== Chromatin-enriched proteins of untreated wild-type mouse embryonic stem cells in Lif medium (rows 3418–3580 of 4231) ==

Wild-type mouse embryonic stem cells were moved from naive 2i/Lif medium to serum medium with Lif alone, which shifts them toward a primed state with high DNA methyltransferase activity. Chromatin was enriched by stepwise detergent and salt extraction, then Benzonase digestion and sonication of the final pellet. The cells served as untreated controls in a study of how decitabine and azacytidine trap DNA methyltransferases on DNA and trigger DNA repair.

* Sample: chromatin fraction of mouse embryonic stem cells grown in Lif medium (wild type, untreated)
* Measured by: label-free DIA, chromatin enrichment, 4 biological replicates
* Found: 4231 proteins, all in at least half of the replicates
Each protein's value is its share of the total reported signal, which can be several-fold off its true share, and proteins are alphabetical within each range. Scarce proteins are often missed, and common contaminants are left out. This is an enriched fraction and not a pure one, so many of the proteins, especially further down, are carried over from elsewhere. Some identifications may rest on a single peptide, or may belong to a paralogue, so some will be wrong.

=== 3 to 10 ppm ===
{"gene": "Aacs", "name": "Acetoacetyl-CoA synthetase", "known location": "cytoplasm and cytosol"}
{"gene": "Acadvl", "name": "Very long-chain specific acyl-CoA dehydrogenase, mitochondrial", "known location": "mitochondrion"}
{"gene": "Acot13", "name": "Acyl-coenzyme A thioesterase 13", "known location": "cytoplasm and cytosol"}
{"gene": "Adsl", "name": "Adenylosuccinate lyase", "known location": ""}
{"gene": "Agk", "name": "Acylglycerol kinase, mitochondrial", "known location": "mitochondrion"}
{"gene": "Akr1a1", "name": "Aldo-keto reductase family 1 member A1", "known location": "cytoplasm and cytosol"}
{"gene": "Aldh18a1", "name": "Delta-1-pyrroline-5-carboxylate synthase", "known location": "mitochondrion"}
{"gene": "Aldh9a1", "name": "4-trimethylaminobutyraldehyde dehydrogenase", "known location": "cytoplasm and cytosol"}
{"gene": "Alkbh8", "name": "tRNA (carboxymethyluridine(34)-5-O)-methyltransferase ALKBH8", "known location": "cytoplasm and nucleus"}
{"gene": "Ankfy1", "name": "Rabankyrin-5", "known location": "cytoplasm and endosome membrane"}
{"gene": "Ap3d1", "name": "AP-3 complex subunit delta-1", "known location": "cytoplasm and Golgi"}
{"gene": "Arhgef11", "name": "Rho guanine nucleotide exchange factor 11", "known location": ""}
{"gene": "Arpc2", "name": "Actin-related protein 2/3 complex subunit 2", "known location": "cytoplasm and cytoskeleton"}
{"gene": "Asap2", "name": "Arf-GAP with SH3 domain, ANK repeat and PH domain-containing protein 2", "known location": "cytoplasm and Golgi"}
{"gene": "Ascl2", "name": "Achaete-scute homolog 2", "known location": "nucleus"}
{"gene": "Asxl1", "name": "Polycomb group protein ASXL1", "known location": "nucleus"}
{"gene": "Atp6v0d1", "name": "V-type proton ATPase subunit d 1", "known location": "membrane and lysosome"}
{"gene": "Bap1", "name": "Ubiquitin carboxyl-terminal hydrolase BAP1", "known location": "cytoplasm and nucleus"}
{"gene": "Bhlhe40", "name": "Class E basic helix-loop-helix protein 40", "known location": "cytoplasm and nucleus"}
{"gene": "C3", "name": "Complement C3", "known location": "secreted and cell surface"}
{"gene": "Camsap2", "name": "Calmodulin-regulated spectrin-associated protein 2", "known location": "cytoplasm and cytoskeleton"}
{"gene": "Ccdc88a", "name": "Girdin", "known location": "cell membrane and cytoplasm"}
{"gene": "Ccnh", "name": "Cyclin-H", "known location": "nucleus"}
{"gene": "Cdh23", "name": "Cadherin-23", "known location": "cell membrane"}
{"gene": "Cdk13", "name": "Cyclin-dependent kinase 13", "known location": "nucleus"}
{"gene": "Cenpm", "name": "Centromere protein M", "known location": "nucleus and cytoplasm"}
{"gene": "Cep135", "name": "Centrosomal protein of 135 kDa", "known location": "cytoplasm and cytoskeleton"}
{"gene": "Chek2", "name": "Serine/threonine-protein kinase Chk2", "known location": "nucleus and pml body"}
{"gene": "Chuk", "name": "Inhibitor of nuclear factor kappa-B kinase subunit alpha", "known location": "cytoplasm and nucleus"}
{"gene": "Clta", "name": "Clathrin light chain A", "known location": "cytoplasmic vesicle membrane and membrane"}
{"gene": "Copg2", "name": "Coatomer subunit gamma-2", "known location": "cytoplasm and cytosol"}
{"gene": "Cyb5r3", "name": "NADH-cytochrome b5 reductase 3", "known location": "endoplasmic reticulum and mitochondrion"}
{"gene": "Dclk2", "name": "Serine/threonine-protein kinase DCLK2", "known location": "cytoplasm and cytoskeleton"}
{"gene": "Diaph1", "name": "Protein diaphanous homolog 1", "known location": "cell membrane and cell projection"}
{"gene": "Dis3l", "name": "DIS3-like exonuclease 1", "known location": "cytoplasm"}
{"gene": "Dlc1", "name": "Rho GTPase-activating protein 7", "known location": "cytoplasm and cell junction"}
{"gene": "Dna2", "name": "DNA replication ATP-dependent helicase/nuclease DNA2", "known location": "nucleus and mitochondrion"}
{"gene": "Dnajb12", "name": "DnaJ homolog subfamily B member 12", "known location": "endoplasmic reticulum and nucleus"}
{"gene": "Dnajb8", "name": "DnaJ heat shock protein family (Hsp40) member B8", "known location": ""}
{"gene": "Dnajc11", "name": "DnaJ homolog subfamily C member 11", "known location": "mitochondrion"}
{"gene": "Dnajc3", "name": "DnaJ homolog subfamily C member 3", "known location": "endoplasmic reticulum"}
{"gene": "E2f3", "name": "Transcription factor E2F3", "known location": "nucleus"}
{"gene": "Ecpas", "name": "Proteasome adapter and scaffold protein ECM29", "known location": "endoplasmic reticulum and endosome"}
{"gene": "Eloc", "name": "Elongin-C", "known location": "nucleus"}
{"gene": "Endog", "name": "Endonuclease G, mitochondrial", "known location": "mitochondrion"}
{"gene": "Engase", "name": "Cytosolic endo-beta-N-acetylglucosaminidase", "known location": "cytoplasm and cytosol"}
{"gene": "Epb41", "name": "Protein 4.1", "known location": "nucleus and cytoplasm"}
{"gene": "Ercc2", "name": "General transcription and DNA repair factor IIH helicase subunit XPD", "known location": "nucleus and cytoplasm"}
{"gene": "Ermp1", "name": "Endoplasmic reticulum metallopeptidase 1", "known location": "endoplasmic reticulum"}
{"gene": "Exoc4", "name": "Exocyst complex component 4", "known location": "midbody and midbody ring"}
{"gene": "Fam83d", "name": "Protein FAM83D", "known location": "cytoplasm and cytoskeleton"}
{"gene": "Fh", "name": "Fumarate hydratase, mitochondrial", "known location": "mitochondrion and cytoplasm"}
{"gene": "Flywch1", "name": "FLYWCH-type zinc finger-containing protein 1", "known location": "nucleus and chromosome"}
{"gene": "Fto", "name": "Alpha-ketoglutarate-dependent dioxygenase FTO", "known location": "nucleus and cytoplasm"}
{"gene": "Gas2l1", "name": "GAS2-like protein 1", "known location": "cytoplasm and cytoskeleton"}
{"gene": "Gigyf1", "name": "GRB10-interacting GYF protein 1", "known location": ""}
{"gene": "Git1", "name": "ARF GTPase-activating protein GIT1", "known location": "cytoplasm and presynapse"}
{"gene": "Gjc1", "name": "Gap junction gamma-1 protein", "known location": "cell membrane and cell junction"}
{"gene": "Gli3", "name": "Transcriptional activator GLI3", "known location": "nucleus and cytoplasm"}
{"gene": "Gm4779", "name": "Predicted gene 4779", "known location": ""}
{"gene": "Gnai3", "name": "Guanine nucleotide-binding protein G(i) subunit alpha-3", "known location": "cytoplasm and cell membrane"}
{"gene": "Gnl1", "name": "Guanine nucleotide-binding protein-like 1", "known location": ""}
{"gene": "Gpatch3", "name": "G patch domain-containing protein 3", "known location": "nucleus and cytoplasm"}
{"gene": "Gpbp1", "name": "Vasculin", "known location": "nucleus"}
{"gene": "Gstp1", "name": "Glutathione S-transferase P 1", "known location": "cytoplasm and mitochondrion"}
{"gene": "Gtf2f1", "name": "General transcription factor IIF subunit 1", "known location": "nucleus"}
{"gene": "Hspb8", "name": "Heat shock protein beta-8", "known location": "cytoplasm and nucleus"}
{"gene": "Igsf8", "name": "Immunoglobulin superfamily member 8", "known location": "cell membrane"}
{"gene": "Ints6l", "name": "Integrator complex subunit 6-like", "known location": ""}
{"gene": "Irag2", "name": "Inositol 1,4,5-triphosphate receptor associated 2", "known location": "cytoplasm and endoplasmic reticulum"}
{"gene": "Isyna1", "name": "Inositol-3-phosphate synthase 1", "known location": "cytoplasm"}
{"gene": "Kdm3b", "name": "Lysine-specific demethylase 3B", "known location": "nucleus"}
{"gene": "Kif21a", "name": "Kinesin-like protein KIF21A", "known location": "cytoplasm and cytoskeleton"}
{"gene": "Lactb2", "name": "Endoribonuclease LACTB2", "known location": "mitochondrion"}
{"gene": "Lamc1", "name": "Laminin subunit gamma-1", "known location": "secreted and extracellular space"}
{"gene": "Lef1", "name": "Lymphoid enhancer-binding factor 1", "known location": "nucleus"}
{"gene": "Lefty2", "name": "Left-right determination factor 2", "known location": "secreted"}
{"gene": "Lin7c", "name": "Protein lin-7 homolog C", "known location": "cell membrane and basolateral cell membrane"}
{"gene": "Lonp2", "name": "Lon protease homolog 2, peroxisomal", "known location": "peroxisome"}
{"gene": "Lrrc30", "name": "Leucine-rich repeat-containing protein 30", "known location": ""}
{"gene": "Maoa", "name": "Amine oxidase [flavin-containing] A", "known location": "mitochondrion"}
{"gene": "Marchf7", "name": "E3 ubiquitin-protein ligase MARCHF7", "known location": "cytoplasm"}
{"gene": "Mbnl2/Mbnl1", "name": "Muscleblind-like protein 2", "known location": "nucleus and cytoplasm"}
{"gene": "Mcat", "name": "Malonyl-CoA-acyl carrier protein transacylase, mitochondrial", "known location": "mitochondrion"}
{"gene": "Mettl3", "name": "N(6)-adenosine-methyltransferase catalytic subunit METTL3", "known location": "nucleus and cytoplasm"}
{"gene": "Mib2", "name": "E3 ubiquitin-protein ligase MIB2", "known location": "cytoplasm and endosome"}
{"gene": "Mitf", "name": "Microphthalmia-associated transcription factor", "known location": "nucleus and cytoplasm"}
{"gene": "Mrpl14", "name": "Large ribosomal subunit protein uL14m", "known location": "mitochondrion"}
{"gene": "Mrpl23", "name": "Large ribosomal subunit protein uL23m", "known location": "mitochondrion"}
{"gene": "Mrpl32", "name": "Large ribosomal subunit protein bL32m", "known location": "mitochondrion"}
{"gene": "Mtnd4", "name": "NADH-ubiquinone oxidoreductase chain 4", "known location": "mitochondrion"}
{"gene": "Musk", "name": "Muscle, skeletal receptor tyrosine-protein kinase", "known location": "postsynaptic cell membrane"}
{"gene": "Mycbp2", "name": "E3 ubiquitin-protein ligase MYCBP2", "known location": "nucleus and cell projection"}
{"gene": "Myh14", "name": "Myosin-14", "known location": ""}
{"gene": "Nfatc4", "name": "Nuclear factor of activated T-cells, cytoplasmic 4", "known location": "cytoplasm and nucleus"}
{"gene": "Nmd3", "name": "60S ribosomal export protein NMD3", "known location": "cytoplasm and nucleus"}
{"gene": "Nova1", "name": "RNA-binding protein Nova-1", "known location": "nucleus"}
{"gene": "Nubp2", "name": "Cytosolic Fe-S cluster assembly factor NUBP2", "known location": "nucleus and cytoplasm"}
{"gene": "Nxf7", "name": "Nuclear RNA export factor 7", "known location": ""}
{"gene": "Oat", "name": "Ornithine aminotransferase, mitochondrial", "known location": "mitochondrion"}
{"gene": "Oga", "name": "Protein O-GlcNAcase", "known location": "cytoplasm and nucleus"}
{"gene": "P3h1", "name": "Prolyl 3-hydroxylase 1", "known location": "endoplasmic reticulum and secreted"}
{"gene": "Palld", "name": "Palladin", "known location": "cytoplasm and cytoskeleton"}
{"gene": "Pank1", "name": "Pantothenate kinase 1", "known location": "nucleus and nucleolus"}
{"gene": "Pdcd2l", "name": "Programmed cell death protein 2-like", "known location": ""}
{"gene": "Peg10", "name": "Retrotransposon-derived protein PEG10", "known location": "extracellular vesicle membrane and cytoplasm"}
{"gene": "Pgs1", "name": "CDP-diacylglycerol--glycerol-3-phosphate 3-phosphatidyltransferase, mitochondrial", "known location": "mitochondrion"}
{"gene": "Phf19", "name": "PHD finger protein 19", "known location": "nucleus"}
{"gene": "Pigu", "name": "GPI-anchor transamidase component PIGU", "known location": "endoplasmic reticulum"}
{"gene": "Plbd1", "name": "Phospholipase B-like 1", "known location": "lysosome"}
{"gene": "Pms1", "name": "PMS1 homolog 1, mismatch repair system component", "known location": ""}
{"gene": "Poglut2", "name": "Protein O-glucosyltransferase 2", "known location": "endoplasmic reticulum"}
{"gene": "Polr2j", "name": "DNA-directed RNA polymerase II subunit RPB11", "known location": "nucleus"}
{"gene": "Ppp2r5e", "name": "Serine/threonine-protein phosphatase 2A 56 kDa regulatory subunit epsilon isoform", "known location": "cytoplasm"}
{"gene": "Prkaa1", "name": "5'-AMP-activated protein kinase catalytic subunit alpha-1", "known location": "cytoplasm and nucleus"}
{"gene": "Prpf18", "name": "Pre-mRNA-splicing factor 18", "known location": "nucleus"}
{"gene": "Prpsap1", "name": "Phosphoribosyl pyrophosphate synthase-associated protein 1", "known location": ""}
{"gene": "Psmb1", "name": "Proteasome subunit beta type-1", "known location": "cytoplasm and nucleus"}
{"gene": "Psmd8", "name": "26S proteasome non-ATPase regulatory subunit 8", "known location": ""}
{"gene": "Psmg2", "name": "Proteasome assembly chaperone 2", "known location": "nucleus"}
{"gene": "Q922M7", "name": "Ashwin", "known location": "nucleus"}
{"gene": "Qtrt2", "name": "Queuine tRNA-ribosyltransferase accessory subunit 2", "known location": "cytoplasm and mitochondrion"}
{"gene": "Rad54l2", "name": "Helicase ARIP4", "known location": "nucleus"}
{"gene": "Rbm47", "name": "RNA-binding protein 47", "known location": "nucleus and cytoplasm"}
{"gene": "Rdm1", "name": "RAD52 motif-containing protein 1", "known location": "nucleus and cytoplasm"}
{"gene": "Rnaseh2a", "name": "Ribonuclease H2 subunit A", "known location": "nucleus"}
{"gene": "Rngtt", "name": "mRNA-capping enzyme", "known location": "nucleus"}
{"gene": "Rsrc2", "name": "Arginine/serine-rich coiled-coil protein 2", "known location": ""}
{"gene": "Samhd1", "name": "Deoxynucleoside triphosphate triphosphohydrolase SAMHD1", "known location": "nucleus and chromosome"}
{"gene": "Sephs1", "name": "Selenide, water dikinase 1", "known location": "cell membrane and nucleus"}
{"gene": "Sh2b1", "name": "SH2B adapter protein 1", "known location": "cytoplasm and membrane"}
{"gene": "Six5", "name": "Homeobox protein SIX5", "known location": "nucleus"}
{"gene": "Slc7a6os", "name": "Probable RNA polymerase II nuclear localization protein SLC7A6OS", "known location": "cytoplasm and nucleus"}
{"gene": "Slirp", "name": "SRA stem-loop-interacting RNA-binding protein, mitochondrial", "known location": "mitochondrion and nucleus"}
{"gene": "Smad4", "name": "Mothers against decapentaplegic homolog 4", "known location": "cytoplasm and nucleus"}
{"gene": "Snx27", "name": "Sorting nexin-27", "known location": "early endosome membrane and cytoplasm"}
{"gene": "Speer1m", "name": "Spermatogenesis associated glutamate (E)-rich protein 1M", "known location": ""}
{"gene": "Spop", "name": "Speckle-type POZ protein", "known location": "nucleus"}
{"gene": "Spr", "name": "Sepiapterin reductase", "known location": "cytoplasm"}
{"gene": "Spty2d1", "name": "Protein SPT2 homolog", "known location": "nucleus and nucleolus"}
{"gene": "Srebf2", "name": "Sterol regulatory element-binding protein 2", "known location": "endoplasmic reticulum and Golgi"}
{"gene": "Srpra", "name": "Signal recognition particle receptor subunit alpha", "known location": "endoplasmic reticulum"}
{"gene": "Ssbp2/Ssbp3", "name": "Single-stranded DNA-binding protein 2", "known location": "nucleus"}
{"gene": "Stk4", "name": "Serine/threonine-protein kinase 4", "known location": "cytoplasm and nucleus"}
{"gene": "Stn1", "name": "CST complex subunit STN1", "known location": "nucleus and chromosome"}
{"gene": "Sucla2", "name": "Succinate--CoA ligase [ADP-forming] subunit beta, mitochondrial", "known location": "mitochondrion"}
{"gene": "Swap70", "name": "Switch-associated protein 70", "known location": "cytoplasm and cell membrane"}
{"gene": "Thg1l", "name": "Probable tRNA(His) guanylyltransferase", "known location": "cytoplasm and mitochondrion"}
{"gene": "Tmtc3", "name": "Protein O-mannosyl-transferase TMTC3", "known location": "membrane and endoplasmic reticulum"}
{"gene": "Tpm2", "name": "Tropomyosin beta chain", "known location": "cytoplasm and cytoskeleton"}
{"gene": "Tspyl1", "name": "Testis-specific Y-encoded-like protein 1", "known location": "nucleus and nucleolus"}
{"gene": "Ttc5", "name": "Tetratricopeptide repeat protein 5", "known location": "nucleus and cytoplasm"}
{"gene": "Twf2", "name": "Twinfilin-2", "known location": "cytoplasm and cytoskeleton"}
{"gene": "Ube2q1", "name": "Ubiquitin-conjugating enzyme E2 Q1", "known location": "nucleus and cell projection"}
{"gene": "Ufd1", "name": "Ubiquitin recognition factor in ER-associated degradation protein 1", "known location": "nucleus and cytoplasm"}
{"gene": "Vasp", "name": "Vasodilator-stimulated phosphoprotein", "known location": "cytoplasm and cytoskeleton"}
{"gene": "Wdr59", "name": "GATOR2 complex protein WDR59", "known location": "lysosome"}
{"gene": "Zbtb40", "name": "Zinc finger and BTB domain containing 40", "known location": ""}
{"gene": "Zc3hav1", "name": "Zinc finger CCCH-type antiviral protein 1", "known location": "cytoplasm and nucleus"}
{"gene": "Zcrb1", "name": "Zinc finger CCHC-type and RNA-binding motif-containing protein 1", "known location": "nucleus and nucleoplasm"}
{"gene": "Zfp715", "name": "Zinc finger protein 715", "known location": ""}
{"gene": "Zfp978", "name": "Zinc finger protein 978", "known location": ""}
{"gene": "Zkscan5", "name": "Zinc finger protein with KRAB and SCAN domains 5", "known location": "nucleus"}